Whole-cell proteome of cultured patient-derived human osteosarcoma cells (rows 1–393 of 7090)

Cells from four patient-derived osteosarcoma cultures were grown, UV-irradiated at 254 nm and lysed, and total proteins were quantified by TMT-labelled mass spectrometry. Some of the cultures came directly from biopsies and others were expanded as xenografts in mice first. Osteosarcoma is the most common primary malignant bone tumour and arises from cells of the osteoblast lineage.

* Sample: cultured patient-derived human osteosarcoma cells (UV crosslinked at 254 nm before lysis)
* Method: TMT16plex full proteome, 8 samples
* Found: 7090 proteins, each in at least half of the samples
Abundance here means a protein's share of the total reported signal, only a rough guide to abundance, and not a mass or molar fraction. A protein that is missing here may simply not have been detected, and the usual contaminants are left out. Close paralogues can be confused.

| rank | symbol | accession | share (ppm) | seen in |
| --- | --- | --- | --- | --- |
| 1 | AHNAK | Q09666 | 7800 | 8/8 |
| 2 | DYNC1H1 | Q14204 | 3400 | 8/8 |
| 3 | VIM | P08670 | 3300 | 8/8 |
| 4 | MYH9 | P35579 | 3200 | 8/8 |
| 5 | FLNA | H0Y5C6 | 3100 | 8/8 |
| 6 | ENO1 | P06733 | 3100 | 8/8 |
| 7 | EEF2 | P13639 | 3100 | 8/8 |
| 8 | PRKDC | P78527 | 3000 | 8/8 |
| 9 | PLEC | E9PKG0 | 3000 | 8/8 |
| 10 | TLN1 | Q9Y490 | 2800 | 8/8 |
| 11 | PKM | P14618 | 2800 | 8/8 |
| 12 | HSPD1 | P10809 | 2700 | 8/8 |
| 13 | FLNC | Q14315 | 2500 | 8/8 |
| 14 | PGK1 | P00558 | 2400 | 8/8 |
| 15 | FASN | P49327 | 2300 | 8/8 |
| 16 | HNRNPM | M0QZM1 | 2200 | 8/8 |
| 17 | SPTAN1 | A0A0D9SF54 | 2100 | 8/8 |
| 18 | HSP90B1 | P14625 | 2100 | 8/8 |
| 19 | HSPA5 | P11021 | 2100 | 8/8 |
| 20 | MACF1 | E9PLY5 | 2100 | 8/8 |
| 21 | LRPPRC | P42704 | 2000 | 8/8 |
| 22 | NCL | H7BY16 | 2000 | 8/8 |
| 23 | ANXA2 | P07355 | 1900 | 8/8 |
| 24 | P4HB | P07237 | 1900 | 8/8 |
| 25 | VCL | P18206 | 1900 | 8/8 |
| 26 | SPTBN1 | Q01082 | 1800 | 8/8 |
| 27 | PPIA | P62937 | 1800 | 8/8 |
| 28 | NPM1 | P06748 | 1700 | 8/8 |
| 29 | CCT8 | P50990 | 1700 | 8/8 |
| 30 | STIP1 | P31948 | 1700 | 8/8 |
| 31 | HSPA8 | E9PN89 | 1700 | 8/8 |
| 32 | H4C1 | P62805 | 1700 | 8/8 |
| 33 | PARP1 | P09874 | 1700 | 8/8 |
| 34 | ACTN4 | K7EJH8 | 1700 | 8/8 |
| 35 | FLNB | O75369 | 1600 | 8/8 |
| 36 | MAP4 | E7EVA0 | 1600 | 8/8 |
| 37 | HSPA9 | P38646 | 1600 | 8/8 |
| 38 | TPR | P12270 | 1500 | 8/8 |
| 39 | HNRNPU | Q00839 | 1500 | 8/8 |
| 40 | PDIA3 | H7BZJ3 | 1500 | 8/8 |
| 41 | EEF1A1 | P68104 | 1500 | 8/8 |
| 42 | COL6A3 | P12111 | 1500 | 8/8 |
| 43 | LMNA | P02545 | 1500 | 8/8 |
| 44 | SNRNP200 | O75643 | 1500 | 8/8 |
| 45 | XRCC6 | P12956 | 1400 | 8/8 |
| 46 | EPRS1 | P07814 | 1400 | 8/8 |
| 47 | CLTC | A0A087WVQ6 | 1400 | 8/8 |
| 48 | HSPA4 | P34932 | 1400 | 8/8 |
| 49 | ACLY | P53396 | 1400 | 8/8 |
| 50 | CCT5 | P48643 | 1400 | 8/8 |
| 51 | CCT3 | P49368 | 1400 | 8/8 |
| 52 | DST | E9PEB9 | 1400 | 8/8 |
| 53 | LDHB | P07195 | 1400 | 8/8 |
| 54 | GCN1 | Q92616 | 1300 | 8/8 |
| 55 | DHX9 | Q08211 | 1300 | 8/8 |
| 56 | EEF1G | P26641 | 1300 | 8/8 |
| 57 | SFPQ | P23246 | 1300 | 8/8 |
| 58 | CCT2 | P78371 | 1300 | 8/8 |
| 59 | WDR1 | O75083 | 1300 | 8/8 |
| 60 | PRPF8 | Q6P2Q9 | 1300 | 8/8 |
| 61 | KTN1 | Q86UP2 | 1300 | 8/8 |
| 62 | VCP | P55072 | 1300 | 8/8 |
| 63 | LDHA | P00338 | 1200 | 8/8 |
| 64 | ATP5B | F8W0P7 | 1200 | 8/8 |
| 65 | PDIA4 | P13667 | 1200 | 8/8 |
| 66 | ATP5F1A | P25705 | 1200 | 8/8 |
| 67 | MYH10 | P35580 | 1200 | 8/8 |
| 68 | CKAP5 | Q14008 | 1200 | 8/8 |
| 69 | MAP1B | P46821 | 1200 | 8/8 |
| 70 | EIF4G1 | E7EUU4 | 1200 | 8/8 |
| 71 | RPS3A | D6R9B6 | 1200 | 8/8 |
| 72 | UBR4 | Q5T4S7 | 1200 | 8/8 |
| 73 | NONO | Q15233 | 1200 | 8/8 |
| 74 | AARS1 | P49588 | 1200 | 8/8 |
| 75 | GOT2 | P00505 | 1200 | 8/8 |
| 76 | UBA1 | P22314 | 1100 | 8/8 |
| 77 | EIF3A | Q14152 | 1100 | 8/8 |
| 78 | NUMA1 | Q14980 | 1100 | 8/8 |
| 79 | HSP90AA1 | P07900 | 1100 | 8/8 |
| 80 | HNRNPA2B1 | P22626 | 1100 | 8/8 |
| 81 | HSP90AB1 | P08238 | 1100 | 8/8 |
| 82 | SMC3 | Q9UQE7 | 1100 | 8/8 |
| 83 | YARS1 | P54577 | 1100 | 8/8 |
| 84 | MYOF | Q9NZM1 | 1100 | 8/8 |
| 85 | RANBP2 | P49792 | 1100 | 8/8 |
| 86 | MTHFD1 | F5H2F4 | 1100 | 8/8 |
| 87 | PYGL | P06737 | 1100 | 8/8 |
| 88 | HDLBP | A0A024R4E5 | 1100 | 8/8 |
| 89 | DDB1 | Q16531 | 1100 | 8/8 |
| 90 | IQGAP1 | P46940 | 1100 | 8/8 |
| 91 | DDX1 | Q92499 | 1100 | 8/8 |
| 92 | SERPINH1 | P50454 | 1100 | 8/8 |
| 93 | HADHA | P40939 | 1100 | 8/8 |
| 94 | CAND1 | Q86VP6 | 1000 | 8/8 |
| 95 | MSN | P26038 | 1000 | 8/8 |
| 96 | ALDOA | P04075 | 1000 | 8/8 |
| 97 | ANXA6 | P08133 | 1000 | 8/8 |
| 98 | HNRNPC | B2R5W2 | 1000 | 8/8 |
| 99 | GART | P22102 | 1000 | 8/8 |
| 100 | EEA1 | Q15075 | 990 | 8/8 |
| 101 | MYO1B | E9PDF6 | 990 | 8/8 |
| 102 | HUWE1 | A0A087X1S3 | 990 | 8/8 |
| 103 | RPS3 | E9PJN9 | 980 | 8/8 |
| 104 | MDH2 | P40926 | 980 | 8/8 |
| 105 | LMNB1 | P20700 | 980 | 8/8 |
| 106 | EIF4G2 | D3DQV9 | 970 | 8/8 |
| 107 | XPO1 | O14980 | 970 | 8/8 |
| 108 | TRAP1 | Q12931 | 970 | 8/8 |
| 109 | CCT6A | P40227 | 970 | 8/8 |
| 110 | SF3B3 | Q15393 | 960 | 8/8 |
| 111 | SMC1A | Q14683 | 960 | 8/8 |
| 112 | IMMT | Q16891 | 950 | 8/8 |
| 113 | LARS1 | Q9P2J5 | 940 | 8/8 |
| 114 | LRP1 | Q07954 | 940 | 8/8 |
| 115 | SMC2 | O95347 | 940 | 8/8 |
| 116 | GTF2I | P78347 | 930 | 8/8 |
| 117 | TFRC | P02786 | 930 | 8/8 |
| 118 | MATR3 | A8MXP9 | 930 | 8/8 |
| 119 | SUPT16H | Q9Y5B9 | 920 | 8/8 |
| 120 | TAGLN2 | P37802 | 920 | 8/8 |
| 121 | MKI67 | A0A087WV66 | 920 | 8/8 |
| 122 | HYOU1 | Q9Y4L1 | 920 | 8/8 |
| 123 | FKBP4 | Q02790 | 920 | 8/8 |
| 124 | CAD | P27708 | 910 | 8/8 |
| 125 | TOP1 | P11387 | 900 | 8/8 |
| 126 | TPI1 | P60174 | 900 | 8/8 |
| 127 | RRBP1 | Q9P2E9 | 900 | 8/8 |
| 128 | PSMD2 | Q13200 | 880 | 8/8 |
| 129 | RUVBL2 | Q9Y230 | 880 | 8/8 |
| 130 | PSMD11 | O00231 | 880 | 8/8 |
| 131 | COPA | P53621 | 880 | 8/8 |
| 132 | ATP1A1 | P05023 | 880 | 8/8 |
| 133 | KPNB1 | Q14974 | 880 | 8/8 |
| 134 | COL12A1 | Q99715 | 870 | 8/8 |
| 135 | TALDO1 | P37837 | 870 | 8/8 |
| 136 | HNRNPK | P61978 | 870 | 8/8 |
| 137 | RARS1 | P54136 | 860 | 8/8 |
| 138 | EFTUD2 | K7EP67 | 860 | 8/8 |
| 139 | HNRNPUL2 | Q1KMD3 | 860 | 8/8 |
| 140 | UTRN | P46939 | 850 | 8/8 |
| 141 | MCM7 | P33993 | 850 | 8/8 |
| 142 | EIF3CL | B5ME19 | 840 | 8/8 |
| 143 | ILF3 | Q12906 | 840 | 8/8 |
| 144 | GANAB | Q14697 | 830 | 8/8 |
| 145 | UPF1 | Q92900 | 830 | 8/8 |
| 146 | YWHAE | P62258 | 820 | 8/8 |
| 147 | EIF2S1 | P05198 | 820 | 8/8 |
| 148 | CCT4 | P50991 | 820 | 8/8 |
| 149 | ECPAS | J3KN16 | 810 | 8/8 |
| 150 | SSB | P05455 | 810 | 8/8 |
| 151 | RPS2 | P15880 | 810 | 8/8 |
| 152 | PPIB | P23284 | 810 | 8/8 |
| 153 | PHB2 | Q99623 | 810 | 8/8 |
| 154 | PSMD1 | A0A087WW66 | 800 | 8/8 |
| 155 | NPEPPS | E9PLK3 | 800 | 8/8 |
| 156 | EIF3B | P55884 | 800 | 8/8 |
| 157 | MCM5 | P33992 | 800 | 8/8 |
| 158 | RPS4X | P62701 | 800 | 8/8 |
| 159 | FN1 | P02751 | 800 | 8/8 |
| 160 | RPL5 | P46777 | 800 | 8/8 |
| 161 | SLC25A3 | Q00325 | 790 | 8/8 |
| 162 | AHCY | P23526 | 790 | 8/8 |
| 163 | SMC4 | C9JJ64 | 790 | 8/8 |
| 164 | CALR | P27797 | 780 | 8/8 |
| 165 | DHX15 | O43143 | 780 | 8/8 |
| 166 | HNRNPA1 | P09651 | 780 | 8/8 |
| 167 | RPL4 | P36578 | 770 | 8/8 |
| 168 | PGD | P52209 | 770 | 8/8 |
| 169 | EIF4A3 | P38919 | 770 | 8/8 |
| 170 | TAGLN | Q01995 | 770 | 8/8 |
| 171 | NSUN2 | Q08J23 | 760 | 8/8 |
| 172 | SHMT2 | P34897 | 760 | 8/8 |
| 173 | EIF5B | A0A087WUT6 | 760 | 8/8 |
| 174 | COPB2 | P35606 | 760 | 8/8 |
| 175 | EIF4A1 | P60842 | 760 | 8/8 |
| 176 | TOP2A | P11388 | 750 | 8/8 |
| 177 | GMPS | P49915 | 750 | 8/8 |
| 178 | MTREX | P42285 | 750 | 8/8 |
| 179 | CANX | P27824 | 750 | 8/8 |
| 180 | ANXA1 | P04083 | 750 | 8/8 |
| 181 | PDS5A | Q29RF7 | 750 | 8/8 |
| 182 | TCP1 | F5H136 | 750 | 8/8 |
| 183 | NUP153 | P49790 | 750 | 8/8 |
| 184 | TARS1 | P26639 | 750 | 8/8 |
| 185 | DDX5 | J3KTA4 | 740 | 8/8 |
| 186 | SRP54 | P61011 | 740 | 8/8 |
| 187 | EEF1D | E9PRY8 | 740 | 8/8 |
| 188 | CHD4 | A0A0C4DGG9 | 740 | 8/8 |
| 189 | RAD50 | Q92878 | 740 | 8/8 |
| 190 | TKT | A0A0B4J1R6 | 730 | 8/8 |
| 191 | NOLC1 | A0A0A0MRM9 | 730 | 8/8 |
| 192 | RPA1 | P27694 | 730 | 8/8 |
| 193 | SND1 | Q7KZF4 | 730 | 8/8 |
| 194 | NUDC | Q9Y266 | 730 | 8/8 |
| 195 | CSE1L | P55060 | 730 | 8/8 |
| 196 | UGGT1 | Q9NYU2 | 730 | 8/8 |
| 197 | ADAR | P55265 | 720 | 8/8 |
| 198 | RPL3 | P39023 | 720 | 8/8 |
| 199 | EXOSC10 | Q01780 | 720 | 8/8 |
| 200 | ACTN1 | P12814 | 720 | 8/8 |
| 201 | LMO7 | E9PMS6 | 720 | 8/8 |
| 202 | CKAP4 | Q07065 | 710 | 8/8 |
| 203 | PAICS | E9PBS1 | 710 | 8/8 |
| 204 | PDCD6IP | Q8WUM4 | 710 | 8/8 |
| 205 | TUFM | P49411 | 710 | 8/8 |
| 206 | COPB1 | P53618 | 710 | 8/8 |
| 207 | PHB1 | P35232 | 710 | 8/8 |
| 208 | CCT7 | Q99832 | 710 | 8/8 |
| 209 | THRAP3 | Q9Y2W1 | 710 | 8/8 |
| 210 | IPO7 | O95373 | 700 | 8/8 |
| 211 | PSMC1 | P62191 | 700 | 8/8 |
| 212 | RTCB | Q9Y3I0 | 700 | 8/8 |
| 213 | RPL13A | P40429 | 700 | 8/8 |
| 214 | RRM1 | P23921 | 700 | 8/8 |
| 215 | FUBP1 | Q96AE4 | 690 | 8/8 |
| 216 | PYGB | P11216 | 690 | 8/8 |
| 217 | TCOF1 | Q13428 | 690 | 8/8 |
| 218 | PHGDH | O43175 | 690 | 8/8 |
| 219 | PA2G4 | Q9UQ80 | 670 | 8/8 |
| 220 | SMCHD1 | A6NHR9 | 670 | 8/8 |
| 221 | ANXA5 | P08758 | 670 | 8/8 |
| 222 | DDX17 | Q92841 | 670 | 8/8 |
| 223 | RPL7 | P18124 | 670 | 8/8 |
| 224 | CTNNA1 | P35221 | 660 | 8/8 |
| 225 | PCNA | P12004 | 660 | 8/8 |
| 226 | SF3B2 | Q13435 | 660 | 8/8 |
| 227 | DDX21 | Q9NR30 | 660 | 8/8 |
| 228 | LARP1 | Q6PKG0 | 660 | 8/8 |
| 229 | ATIC | P31939 | 650 | 8/8 |
| 230 | SSRP1 | Q08945 | 650 | 8/8 |
| 231 | SET | Q01105 | 650 | 8/8 |
| 232 | RPS9 | A0A024R4M0 | 650 | 8/8 |
| 233 | NUP93 | H3BVG0 | 650 | 8/8 |
| 234 | UGP2 | Q16851 | 640 | 8/8 |
| 235 | COL1A2 | A0A087WTA8 | 640 | 8/8 |
| 236 | MAGED2 | Q9UNF1 | 640 | 8/8 |
| 237 | HADHB | P55084 | 640 | 8/8 |
| 238 | NAA15 | Q9BXJ9 | 630 | 8/8 |
| 239 | PDIA6 | Q15084 | 630 | 8/8 |
| 240 | GARS1 | P41250 | 630 | 8/8 |
| 241 | PRRC2C | Q9Y520 | 630 | 8/8 |
| 242 | KIF5B | P33176 | 630 | 8/8 |
| 243 | SYNCRIP | O60506 | 630 | 8/8 |
| 244 | GOLGB1 | Q14789 | 620 | 8/8 |
| 245 | SF3B1 | O75533 | 620 | 8/8 |
| 246 | CDC5L | Q99459 | 620 | 8/8 |
| 247 | PSMD13 | Q9UNM6 | 620 | 8/8 |
| 248 | CSDE1 | O75534 | 620 | 8/8 |
| 249 | LMNB2 | J9JID7 | 610 | 8/8 |
| 250 | PRDX6 | P30041 | 610 | 8/8 |
| 251 | TMPO | P42166 | 610 | 8/8 |
| 252 | PSMD12 | O00232 | 610 | 8/8 |
| 253 | CALD1 | Q05682 | 610 | 8/8 |
| 254 | PSAT1 | Q9Y617 | 610 | 8/8 |
| 255 | MCM3 | P25205 | 610 | 8/8 |
| 256 | HSPH1 | Q92598 | 610 | 8/8 |
| 257 | RPS16 | P62249 | 600 | 8/8 |
| 258 | MYBBP1A | Q9BQG0 | 600 | 8/8 |
| 259 | ALDH7A1 | P49419 | 600 | 8/8 |
| 260 | UBA6 | A0AVT1 | 600 | 8/8 |
| 261 | DEK | P35659 | 600 | 8/8 |
| 262 | UBTF | P17480 | 600 | 8/8 |
| 263 | RPN2 | P04844 | 600 | 8/8 |
| 264 | MCM6 | Q14566 | 600 | 8/8 |
| 265 | PGAM1 | P18669 | 600 | 8/8 |
| 266 | DARS | C9JLC1 | 600 | 8/8 |
| 267 | SERBP1 | Q8NC51 | 600 | 8/8 |
| 268 | PLS3 | P13797 | 600 | 8/8 |
| 269 | RPL7A | P62424 | 600 | 8/8 |
| 270 | PFN1 | P07737 | 590 | 8/8 |
| 271 | PSMC3 | P17980 | 590 | 8/8 |
| 272 | RPN1 | P04843 | 590 | 8/8 |
| 273 | USO1 | O60763 | 590 | 8/8 |
| 274 | HCFC1 | A6NEM2 | 590 | 8/8 |
| 275 | TPP2 | P29144 | 590 | 8/8 |
| 276 | HK1 | P19367 | 590 | 8/8 |
| 277 | RECQL | P46063 | 590 | 8/8 |
| 278 | GPD2 | P43304 | 580 | 8/8 |
| 279 | ATP2A2 | P16615 | 580 | 8/8 |
| 280 | MDH1 | P40925 | 580 | 8/8 |
| 281 | IARS1 | P41252 | 580 | 4/8 |
| 282 | COL2A1 | P02458 | 580 | 8/8 |
| 283 | DDX3X | A0A0D9SF53 | 580 | 8/8 |
| 284 | PUM3 | Q15397 | 580 | 8/8 |
| 285 | CDK1 | P06493 | 580 | 8/8 |
| 286 | DIAPH1 | A0A0G2JH68 | 580 | 8/8 |
| 287 | SF3A1 | Q15459 | 580 | 8/8 |
| 288 | CAP1 | Q01518 | 580 | 8/8 |
| 289 | SRP72 | O76094 | 570 | 8/8 |
| 290 | SEPTIN9 | Q9UHD8 | 570 | 8/8 |
| 291 | CAPZB | B1AK87 | 570 | 8/8 |
| 292 | EIF3H | B3KS98 | 570 | 8/8 |
| 293 | TPM4 | K7EQW8 | 570 | 8/8 |
| 294 | MARS1 | P56192 | 570 | 8/8 |
| 295 | PFKP | Q01813 | 570 | 8/8 |
| 296 | CKB | P12277 | 560 | 8/8 |
| 297 | HSD17B4 | P51659 | 560 | 8/8 |
| 298 | TPM2 | P07951 | 560 | 8/8 |
| 299 | TOMM70 | O94826 | 560 | 8/8 |
| 300 | SRRT | Q9BXP5 | 560 | 8/8 |
| 301 | MCM4 | P33991 | 560 | 8/8 |
| 302 | NAT10 | Q9H0A0 | 560 | 8/8 |
| 303 | GPI | A0A0A0MTS2 | 560 | 4/8 |
| 304 | TRIM28 | Q13263 | 560 | 8/8 |
| 305 | CS | B4DJV2 | 560 | 8/8 |
| 306 | SF3A3 | Q12874 | 560 | 8/8 |
| 307 | CTTN | Q14247 | 560 | 8/8 |
| 308 | MCM2 | P49736 | 560 | 8/8 |
| 309 | PSMC2 | P35998 | 560 | 8/8 |
| 310 | RPS18 | P62269 | 550 | 8/8 |
| 311 | XPO5 | Q9HAV4 | 550 | 8/8 |
| 312 | TOP2B | Q02880 | 550 | 8/8 |
| 313 | LTA4H | P09960 | 550 | 8/8 |
| 314 | GDI2 | P50395 | 550 | 8/8 |
| 315 | MRTO4 | Q9UKD2 | 550 | 8/8 |
| 316 | YWHAZ | P63104 | 550 | 8/8 |
| 317 | ARPC2 | O15144 | 540 | 8/8 |
| 318 | BAZ1B | Q9UIG0 | 540 | 8/8 |
| 319 | STRAP | Q9Y3F4 | 540 | 8/8 |
| 320 | VDAC1 | P21796 | 540 | 8/8 |
| 321 | GMDS | O60547 | 540 | 8/8 |
| 322 | SRSF1 | J3KTL2 | 540 | 8/8 |
| 323 | NCKAP1 | Q9Y2A7 | 540 | 8/8 |
| 324 | RAN | B5MDF5 | 540 | 8/8 |
| 325 | AKAP12 | Q02952 | 540 | 8/8 |
| 326 | CAPRIN1 | Q14444 | 540 | 8/8 |
| 327 | IARS | A0A0A0MSX9 | 540 | 4/8 |
| 328 | SERPINB6 | A0A024QZX5 | 540 | 8/8 |
| 329 | EIF3L | B0QY89 | 540 | 8/8 |
| 330 | IMPDH2 | H0Y4R1 | 540 | 8/8 |
| 331 | NES | P48681 | 540 | 8/8 |
| 332 | COTL1 | Q14019 | 540 | 8/8 |
| 333 | G6PD | P11413 | 540 | 8/8 |
| 334 | DDX46 | A0A0C4DG89 | 540 | 8/8 |
| 335 | PITRM1 | Q5JRX3 | 540 | 8/8 |
| 336 | KHSRP | Q92945 | 540 | 8/8 |
| 337 | PGM1 | P36871 | 530 | 8/8 |
| 338 | HP1BP3 | Q5SSJ5 | 530 | 8/8 |
| 339 | NSF | I3L0N3 | 530 | 8/8 |
| 340 | ABCE1 | P61221 | 530 | 8/8 |
| 341 | STMN1 | P16949 | 530 | 8/8 |
| 342 | PSIP1 | O75475 | 530 | 8/8 |
| 343 | PRDX1 | Q06830 | 530 | 8/8 |
| 344 | DSTN | P60981 | 530 | 8/8 |
| 345 | TPM3 | P06753 | 530 | 8/8 |
| 346 | OLA1 | J3KQ32 | 530 | 8/8 |
| 347 | PSMC6 | A0A087X2I1 | 530 | 8/8 |
| 348 | RPL10A | P62906 | 530 | 8/8 |
| 349 | GFM1 | Q96RP9 | 530 | 8/8 |
| 350 | ABCF1 | Q5STZ8 | 530 | 8/8 |
| 351 | RPL23 | P62829 | 520 | 8/8 |
| 352 | SDHA | P31040 | 520 | 8/8 |
| 353 | KARS1 | Q15046 | 520 | 8/8 |
| 354 | SEC31A | D6REX3 | 520 | 8/8 |
| 355 | DNMT1 | P26358 | 520 | 8/8 |
| 356 | PUF60 | A0A0J9YVP6 | 520 | 8/8 |
| 357 | P4HA1 | P13674 | 520 | 8/8 |
| 358 | AHNAK2 | Q8IVF2 | 520 | 8/8 |
| 359 | EIF4B | E7EX17 | 520 | 8/8 |
| 360 | POLR2A | A0A0C4DGZ0 | 520 | 8/8 |
| 361 | FLII | Q13045 | 520 | 8/8 |
| 362 | CUL1 | Q13616 | 520 | 8/8 |
| 363 | IARS2 | Q9NSE4 | 520 | 8/8 |
| 364 | DNM1L | O00429 | 520 | 8/8 |
| 365 | STAT1 | P42224 | 510 | 8/8 |
| 366 | LAP3 | P28838 | 510 | 8/8 |
| 367 | PFAS | O15067 | 510 | 8/8 |
| 368 | BZW1 | Q7L1Q6 | 510 | 8/8 |
| 369 | MYO9B | M0R0P8 | 510 | 8/8 |
| 370 | OXCT1 | P55809 | 510 | 8/8 |
| 371 | TJP1 | G3V1L9 | 510 | 8/8 |
| 372 | PRMT1 | E9PKG1 | 510 | 8/8 |
| 373 | RPLP0 | F8VWS0 | 510 | 8/8 |
| 374 | RPS19 | P39019 | 510 | 8/8 |
| 375 | PPM1G | O15355 | 510 | 8/8 |
| 376 | RBM28 | Q9NW13 | 510 | 8/8 |
| 377 | GTPBP4 | Q9BZE4 | 510 | 8/8 |
| 378 | XRCC5 | P13010 | 510 | 8/8 |
| 379 | UAP1 | Q16222 | 510 | 8/8 |
| 380 | ILF2 | Q12905 | 510 | 8/8 |
| 381 | PRKCSH | K7ELL7 | 500 | 8/8 |
| 382 | DCTN1 | E7EX90 | 500 | 8/8 |
| 383 | IFI16 | Q16666 | 500 | 8/8 |
| 384 | LONP1 | K7EKE6 | 500 | 8/8 |
| 385 | CTNNB1 | B4DGU4 | 500 | 8/8 |
| 386 | RACK1 | P63244 | 500 | 8/8 |
| 387 | G3BP1 | Q13283 | 500 | 8/8 |
| 388 | NAMPT | P43490 | 500 | 8/8 |
| 389 | XRN2 | Q9H0D6 | 500 | 8/8 |
| 390 | PLCG1 | P19174 | 500 | 8/8 |
| 391 | RPL9 | P32969 | 500 | 8/8 |
| 392 | FARSB | Q9NSD9 | 500 | 8/8 |
| 393 | UMPS | P11172 | 500 | 8/8 |

Beside cytoskeletal proteins, the list carries many proteins of nucleolar function, RNA processing and protein folding: nucleolin, nucleophosmin, HNRNPM, HNRNPU, SNRNP200, chaperonin CCT subunits and mitochondrial HSPD1 and LRPPRC. This fits rapidly dividing cells. The eight replicates are two cultures from each of four patients, and summed reporter-ion signal favours very large proteins such as AHNAK and DYNC1H1.